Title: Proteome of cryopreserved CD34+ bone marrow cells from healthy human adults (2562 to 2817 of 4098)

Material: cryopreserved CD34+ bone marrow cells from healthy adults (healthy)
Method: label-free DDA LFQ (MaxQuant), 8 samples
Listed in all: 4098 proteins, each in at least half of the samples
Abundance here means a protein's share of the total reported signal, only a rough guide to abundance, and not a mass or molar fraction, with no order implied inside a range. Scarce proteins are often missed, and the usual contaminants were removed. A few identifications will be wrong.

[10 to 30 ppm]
L-aminoadipate-semialdehyde dehydrogenase-phosphopantetheinyl transferase (AASDHPPT) [Q9NRN7]
Short/branched chain specific acyl-CoA dehydrogenase, mitochondrial (ACADSB) [P45954]
ADP-ribosylhydrolase ARH3 (ADPRS) [Q9NX46]
Glycogen debranching enzyme (AGL) [P35573]
1-acyl-sn-glycerol-3-phosphate acyltransferase alpha (AGPAT1) [Q99943]
RNA demethylase ALKBH5 (ALKBH5) [Q6P6C2]
Rabankyrin-5 (ANKFY1) [Q9P2R3]
Anoctamin-6 (ANO6) [Q4KMQ2]
AP-2 complex subunit sigma (AP2S1) [P53680]
Methylthioribulose-1-phosphate dehydratase (APIP) [Q96GX9]
Arf-GAP with Rho-GAP domain, ANK repeat and PH domain-containing protein 1 (ARAP1) [Q96P48]
Arginine and glutamate-rich protein 1 (ARGLU1) [Q9NWB6]
Rho GTPase-activating protein 9 (ARHGAP9) [Q9BRR9]
Armadillo repeat-containing protein 1 (ARMC1) [Q9NVT9]
Activating signal cointegrator 1 complex subunit 2 (ASCC2) [Q9H1I8]
Outer mitochondrial transmembrane helix translocase (ATAD1) [Q8NBU5]
Phospholipid-transporting ATPase IG (ATP11C) [Q8NB49]
ATP synthase mitochondrial F1 complex assembly factor 2 (ATPAF2) [Q8N5M1]
BAG family molecular chaperone regulator 1 (BAG1) [Q99933]
BAG family molecular chaperone regulator 2 (BAG2) [O95816]
BCL11 transcription factor A (BCL11A) [Q9H165]
B-cell CLL/lymphoma 7 protein family member C (BCL7C) [Q8WUZ0]
Breakpoint cluster region protein (BCR) [P11274]
Lys-63-specific deubiquitinase BRCC36 (BRCC3) [P46736]
Bromodomain-containing protein 2 (BRD2) [P25440]
BRI3-binding protein (BRI3BP) [Q8WY22]
18S rRNA (guanine-N(7))-methyltransferase (BUD23) [O43709]
Coiled-coil domain-containing protein 124 (CCDC124) [Q96CT7]
Coiled-coil domain-containing protein 6 (CCDC6) [Q16204]
Coiled-coil domain-containing protein 86 (CCDC86) [Q9H6F5]
Coiled-coil domain-containing protein 93 (CCDC93) [Q567U6]
CD63 antigen (CD63) [P08962]
SLAM family member 5 (CD84) [Q9UIB8]
Cyclin-dependent kinase 2-associated protein 1 (CDK2AP1) [O14519]
Charged multivesicular body protein 2a (CHMP2A) [O43633]
Charged multivesicular body protein 4a (CHMP4A) [Q9BY43]
Clathrin light chain B (CLTB) [P09497]
Clathrin heavy chain 2 (CLTCL1) [P53675]
COMM domain-containing protein 2 (COMMD2) [Q86X83]
COMM domain-containing protein 4 (COMMD4) [Q9H0A8]
COMM domain-containing protein 8 (COMMD8) [Q9NX08]
Copine-2 (CPNE2) [Q96FN4]
Rootletin (CROCC) [Q5TZA2]
Protein CUSTOS (CUSTOS) [Q96C57]
Copper homeostasis protein cutC homolog (CUTC) [Q9NTM9]
Disheveled-associated activator of morphogenesis 1 (DAAM1) [Q9Y4D1]
Deoxycytidylate deaminase (DCTD) [P32321]
Dynactin subunit 4 (DCTN4) [Q9UJW0]
DCN1-like protein 1 (DCUN1D1) [Q96GG9]
ATP-dependent RNA helicase DDX54 (DDX54) [Q8TDD1]
ATP-dependent RNA helicase DDX55 (DDX55) [Q8NHQ9]
Dihydroorotate dehydrogenase (quinone), mitochondrial (DHODH) [Q02127]
Dehydrogenase/reductase SDR family member 4 (DHRS4) [Q9BTZ2]
2-oxoadipate dehydrogenase complex component E1 (DHTKD1) [Q96HY7]
Pre-mRNA-splicing factor ATP-dependent RNA helicase DHX16 (DHX16) [O60231]
Dedicator of cytokinesis protein 10 (DOCK10) [Q96BY6]
Dihydropyrimidine dehydrogenase [NADP(+)] (DPYD) [Q12882]
Dr1-associated corepressor (DRAP1) [Q14919]
Dual specificity protein phosphatase 3 (DUSP3) [P51452]
Peroxisomal bifunctional enzyme (EHHADH) [Q08426]
ER membrane protein complex subunit 2 (EMC2) [Q15006]
Ena/VASP-like protein (EVL) [Q9UI08]
Exocyst complex component 5 (EXOC5) [O00471]
Oxaloacetate tautomerase FAHD2A, mitochondrial (FAHD2A/FAHD2B) [Q96GK7]
RNA 2'-O-methyltransferase FBLL1 (FBLL1) [A6NHQ2]
F-box only protein 7 (FBXO7) [Q9Y3I1]
Acidic fibroblast growth factor intracellular-binding protein (FIBP) [O43427]
FAD synthase (FLAD1) [Q8NFF5]
Protein FRG1 (FRG1) [Q14331]
Frataxin, mitochondrial (FXN) [Q16595]
Polypeptide N-acetylgalactosaminyltransferase 1 (GALNT1) [Q10472]
Golgi-specific brefeldin A-resistance guanine nucleotide exchange factor 1 (GBF1) [Q92538]
Gem-associated protein 4 (GEMIN4) [P57678]
GDP-L-fucose synthase (GFUS) [Q13630]
Glucose-induced degradation protein 8 homolog (GID8) [Q9NWU2]
Glycerol-3-phosphate dehydrogenase 1-like protein (GPD1L) [Q8N335]
G-rich sequence factor 1 (GRSF1) [Q12849]
Glutathione S-transferase Mu 3 (GSTM3) [P21266]
General transcription factor 3C polypeptide 3 (GTF3C3) [Q9Y5Q9]
General transcription factor 3C polypeptide 5 (GTF3C5) [Q9Y5Q8]
Hepatocyte growth factor-regulated tyrosine kinase substrate (HGS) [O14964]
HIG1 domain family member 2A, mitochondrial (HIGD2A) [Q9BW72]
HIRA-interacting protein 3 (HIRIP3) [Q9BW71]
Histone PARylation factor 1 (HPF1) [Q9NWY4]
Huntingtin-interacting protein K (HYPK) [Q9NX55]
Immediate early response 3-interacting protein 1 (IER3IP1) [Q9Y5U9]
Intraflagellar transport protein 25 homolog (IFT25) [Q9Y547]
Immunoglobulin heavy constant gamma 2 (IGHG2) [P01859]
Inhibitor of nuclear factor kappa-B kinase-interacting protein (IKBIP) [Q70UQ0]
Interleukin-18 (IL18) [Q14116]
Integrator complex subunit 14 (INTS14) [Q96SY0]
Integrator complex subunit 9 (INTS9) [Q9NV88]
Interferon regulatory factor 2-binding protein 1 (IRF2BP1) [Q8IU81]
Interferon regulatory factor 3 (IRF3) [Q14653]
Interferon regulatory factor 5 (IRF5) [Q13568]
Pre-mRNA-splicing factor ISY1 homolog (ISY1) [Q9ULR0]
Histone acetyltransferase KAT7 (KAT7) [O95251]
Kinesin light chain 1 (KLC1) [Q07866]
Kynurenine--oxoglutarate transaminase 3 (KYAT3) [Q6YP21]
Leukocyte-associated immunoglobulin-like receptor 1 (LAIR1) [Q6GTX8]
LIM domain-containing protein 2 (LIMD2) [Q9BT23]
U6 snRNA-associated Sm-like protein LSm6 (LSM6) [P62312]
Latexin (LXN) [Q9BS40]
Protein LZIC (LZIC) [Q8WZA0]
Mitotic spindle assembly checkpoint protein MAD1 (MAD1L1) [Q9Y6D9]
Mitotic spindle assembly checkpoint protein MAD2A (MAD2L1) [Q13257]
Protein MAK16 homolog (MAK16) [Q9BXY0]
Dual specificity mitogen-activated protein kinase kinase 3 (MAP2K3) [P46734]
MAP kinase-activated protein kinase 3 (MAPKAPK3) [Q16644]
MARCKS-related protein (MARCKSL1) [P49006]
Protein max (MAX) [P61244]
Mitofusin-2 (MFN2) [O95140]
MOB-like protein phocein (MOB4) [Q9Y3A3]
Helicase MOV-10 (MOV10) [Q9HCE1]
M-phase phosphoprotein 8 (MPHOSPH8) [Q99549]
Megakaryocyte and platelet inhibitory receptor G6b (MPIG6B) [O95866]
Mitochondrial inner membrane protein Mpv17 (MPV17) [P39210]
Large ribosomal subunit protein bL19m (MRPL19) [P49406]
Large ribosomal subunit protein uL2m (MRPL2) [Q5T653]
Large ribosomal subunit protein uL24m (MRPL24) [Q96A35]
Large ribosomal subunit protein uL3m (MRPL3) [P09001]
Large ribosomal subunit protein mL39 (MRPL39) [Q9NYK5]
Large ribosomal subunit protein mL40 (MRPL40) [Q9NQ50]
Large ribosomal subunit protein mL66 (MRPS18A) [Q9NVS2]
Small ribosomal subunit protein mS40 (MRPS18B) [Q9Y676]
Small ribosomal subunit protein uS2m (MRPS2) [Q9Y399]
Small ribosomal subunit protein uS5m (MRPS5) [P82675]
Mitochondrial peptide methionine sulfoxide reductase (MSRA) [Q9UJ68]
NADH-ubiquinone oxidoreductase chain 1 (MT-ND1) [P03886]
NADH-ubiquinone oxidoreductase chain 5 (MT-ND5) [P03915]
Myosin light chain kinase, smooth muscle (MYLK) [Q15746]
Nibrin (NBN) [O60934]
Condensin complex subunit 3 (NCAPG) [Q9BPX3]
NADH dehydrogenase [ubiquinone] 1 beta subcomplex subunit 3 (NDUFB3) [O43676]
NADH dehydrogenase [ubiquinone] 1 subunit C2 (NDUFC2/NDUFC2-KCTD14) [O95298]
Adaptin ear-binding coat-associated protein 2 (NECAP2) [Q9NVZ3]
Nuclear transcription factor Y subunit gamma (NFYC) [Q13952]
Nipped-B-like protein (NIPBL) [Q6KC79]
Nucleolar protein 14 (NOP14) [P78316]
28S rRNA (cytosine-C(5))-methyltransferase (NSUN5) [Q96P11]
5'-nucleotidase domain-containing protein 1 (NT5DC1) [Q5TFE4]
NudC domain-containing protein 2 (NUDCD2) [Q8WVJ2]
Oxidized purine nucleoside triphosphate hydrolase (NUDT1) [P36639]
Diphosphoinositol polyphosphate phosphohydrolase 2 (NUDT4) [Q9NZJ9]
Nucleoporin p58/p45 (NUP58) [Q9BVL2]
OCIA domain-containing protein 2 (OCIAD2) [Q56VL3]
Protein O-GlcNAcase (OGA) [O60502]
Opioid growth factor receptor (OGFR) [Q9NZT2]
Polyadenylate-binding protein-interacting protein 1 (PAIP1) [Q9H074]
Poly(A)-specific ribonuclease PARN (PARN) [O95453]
Propionyl-CoA carboxylase alpha chain, mitochondrial (PCCA) [P05165]
PDZ and LIM domain protein 5 (PDLIM5) [Q96HC4]
Peroxisomal membrane protein PEX14 (PEX14) [O75381]
Prefoldin subunit 1 (PFDN1) [O60925]
GPI-anchor transamidase component PIGU (PIGU) [Q9H490]
PIH1 domain-containing protein 1 (PIH1D1) [Q9NWS0]
Placenta-specific gene 8 protein (PLAC8) [Q9NZF1]
Plasminogen receptor (KT) (PLGRKT) [Q9HBL7]
Proteolipid protein 2 (PLP2) [Q04941]
Probable thioesterase PNKD (PNKD) [Q8N490]
Polyribonucleotide nucleotidyltransferase 1, mitochondrial (PNPT1) [Q8TCS8]
GDP-fucose protein O-fucosyltransferase 1 (POFUT1) [Q9H488]
DNA polymerase delta subunit 3 (POLD3) [Q15054]
DNA-directed RNA polymerase II subunit RPB11-a (POLR2J) [P52435]
DNA-directed RNA polymerases I, II, and III subunit RPABC4 (POLR2K) [P53803]
Protein phosphatase 1B (PPM1B) [O75688]
Serine/threonine-protein phosphatase 2A 56 kDa regulatory subunit delta isoform (PPP2R5D) [Q14738]
Protein phosphatase 3 catalytic subunit alpha (PPP3CA) [Q08209]
PRA1 family protein 2 (PRAF2) [O60831]
Guanine nucleotide-exchange factor SEC12 (PREB) [Q9HCU5]
Protein kinase C delta type (PRKCD) [Q05655]
N-acetyltaurine hydrolase (PTER) [Q96BW5]
Pseudouridylate synthase 7 homolog (PUS7) [Q96PZ0]
PX domain-containing protein kinase-like protein (PXK) [Q7Z7A4]
Ras-related protein Rab-35 (RAB35) [Q15286]
Ras-related protein Rab-3A (RAB3A) [P20336]
Ras-related protein Rab-4B (RAB4B) [P61018]
Receptor expression-enhancing protein 5 (REEP5) [Q00765]
Transcription factor p65 (RELA) [Q04206]
GTP-binding protein Rheb (RHEB) [Q15382]
Mitochondrial Rho GTPase 1 (RHOT1) [Q8IXI2]
Ribosomal oxygenase 1 (RIOX1) [Q9H6W3]
RNA polymerase II-associated protein 3 (RPAP3) [Q9H6T3]
Large ribosomal subunit protein eL29 (RPL29) [P47914]
Ribosomal protein S6 kinase alpha-1 (RPS6KA1) [Q15418]
Ras-related GTP-binding protein A (RRAGA) [Q7L523]
Ras-related GTP-binding protein C (RRAGC) [Q9HB90]
Ribosomal RNA-processing protein 7 homolog A (RRP7A) [Q9Y3A4]
Ribosomal RNA-processing protein 8 (RRP8) [O43159]
DNA-binding protein SATB1 (SATB1) [Q01826]
Protein SCAF11 (SCAF11) [Q99590]
Selenocysteine lyase (SCLY) [Q96I15]
Protein transport protein Sec16A (SEC16A) [O15027]
Protein transport protein Sec24B (SEC24B) [O95487]
L-selectin (SELL) [P14151]
Sideroflexin-2 (SFXN2) [Q96NB2]
Serine hydroxymethyltransferase, cytosolic (SHMT1) [P34896]
Schlafen family member 11 (SLFN11) [Q7Z7L1]
STE20-like serine/threonine-protein kinase (SLK) [Q9H2G2]
Survival motor neuron protein (SMN1) [Q16637]
Sphingomyelin phosphodiesterase 4 (SMPD4) [Q9NXE4]
SNARE-associated protein Snapin (SNAPIN) [O95295]
Sp110 nuclear body protein (SP110) [Q9HB58]
Signal peptidase complex subunit 3 (SPCS3) [P61009]
Maspardin (SPG21) [Q9NZD8]
Transcription factor PU.1 (SPI1) [P17947]
Protein spinster homolog 1 (SPNS1) [Q9H2V7]
Signal recognition particle 19 kDa protein (SRP19) [P09132]
Single-stranded DNA-binding protein 2 (SSBP2) [P81877]
RNA polymerase II subunit A C-terminal domain phosphatase SSU72 (SSU72) [Q9NP77]
Cohesin subunit SA-1 (STAG1) [Q8WVM7]
Serine/threonine-protein kinase 24 (STK24) [Q9Y6E0]
Serine/threonine-protein kinase 38 (STK38) [Q15208]
Syntaxin-4 (STX4) [Q12846]
Small ubiquitin-related modifier 3 (SUMO3) [P55854]
ATP-dependent RNA helicase SUPV3L1, mitochondrial (SUPV3L1) [Q8IYB8]
Synaptogyrin-1 (SYNGR1) [O43759]
Translational activator of cytochrome c oxidase 1 (TACO1) [Q9BSH4]
Tubulin-specific chaperone D (TBCD) [Q9BTW9]
Testis-expressed protein 264 (TEX264) [Q9Y6I9]
Alpha-globin transcription factor CP2 (TFCP2) [Q12800]
Protein THEM6 (THEM6) [Q8WUY1]
Mitochondrial import inner membrane translocase subunit Tim23 (TIMM23/TIMM23B) [O14925]
Transmembrane emp24 domain-containing protein 5 (TMED5) [Q9Y3A6]
Transmembrane protein 11, mitochondrial (TMEM11) [P17152]
Putative divalent cation/proton antiporter TMEM165 (TMEM165) [Q9HC07]
Protein kish-A (TMEM167A) [Q8TBQ9]
Transportin-2 (TNPO2) [O14787]
Torsin-1A (TOR1A) [O14656]
Torsin-4A (TOR4A) [Q9NXH8]
Trafficking protein particle complex subunit 3 (TRAPPC3) [O43617]
Transcription intermediary factor 1-alpha (TRIM24) [O15164]
Telomerase RNA component interacting RNase (TRIR) [Q9BQ61]
tRNA (adenine(58)-N(1))-methyltransferase non-catalytic subunit TRM6 (TRMT6) [Q9UJA5]
Tumor susceptibility gene 101 protein (TSG101) [Q99816]
Thymidine phosphorylase (TYMP) [P19971]
Ubiquitin conjugation factor E4 A (UBE4A) [Q14139]
Ubiquitin-like protein 5 (UBL5) [Q9BZL1]
Ubiquilin-4 (UBQLN4) [Q9NRR5]
UDP-glucose 6-dehydrogenase (UGDH) [O60701]
Ubiquinol-cytochrome c reductase complex assembly factor 2 (UQCC2) [Q9BRT2]
Nucleolar pre-ribosomal-associated protein 1 (URB1) [O60287]
Something about silencing protein 10 (UTP3) [Q9NQZ2]
U3 small nucleolar RNA-associated protein 4 homolog (UTP4) [Q969X6]
Vacuolar protein sorting-associated protein 26B (VPS26B) [Q4G0F5]
Vacuolar protein sorting-associated protein 26C (VPS26C) [O14972]
Vacuolar protein sorting-associated protein 33A (VPS33A) [Q96AX1]
VPS35 endosomal protein-sorting factor-like (VPS35L) [Q7Z3J2]
Vacuolar protein-sorting-associated protein 36 (VPS36) [Q86VN1]
WASH complex subunit 2A (WASHC2A) [Q641Q2]
WD repeat and HMG-box DNA-binding protein 1 (WDHD1) [O75717]
WD repeat-containing protein 46 (WDR46) [O15213]
WD repeat-containing protein 70 (WDR70) [Q9NW82]
Protein YIF1B (YIF1B) [Q5BJH7]
Synaptobrevin homolog YKT6 (YKT6) [O15498]
Zinc finger MYM-type protein 3 (ZMYM3) [Q14202]